CSE4, Histone H3-like centromeric protein CSE4, Saccharomyces cerevisiae

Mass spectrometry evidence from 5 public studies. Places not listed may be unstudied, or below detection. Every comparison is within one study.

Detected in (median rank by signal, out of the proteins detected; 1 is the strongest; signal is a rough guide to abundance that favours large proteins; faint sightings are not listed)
* cultured cells	rank 2900 of 4400 (1 study)

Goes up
* ubc4 deletion vs wild type — exponentially growing Saccharomyces cerevisiae W303 cells in YEPD medium at 25 °C — 1.4-fold (n=3)

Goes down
* Zeocin vs untreated, in wild-type cells — chromatin fraction of alpha-factor G1-arrested Saccharomyces cerevisiae cells — 1.6-fold (n=3)
* 2 h glycerol at 37°C vs glucose, wild type — Saccharomyces cerevisiae BY4741 cells — 1.8-fold (n=4)

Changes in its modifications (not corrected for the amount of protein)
* S22 phosphorylation (P36012): rapamycin for 1 h vs untreated, in npr1 deletion cells — Saccharomyces cerevisiae cells grown in synthetic dextrose complete medium — 1.7-fold higher (n=3)